# Methylcytidine

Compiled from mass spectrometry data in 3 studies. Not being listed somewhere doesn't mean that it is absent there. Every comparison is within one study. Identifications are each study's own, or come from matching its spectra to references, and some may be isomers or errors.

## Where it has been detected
  blood plasma (Macaca mulatta) [1 study]
  bone marrow (Mus musculus) [1 study]
  blood serum (Rattus norvegicus) [1 study]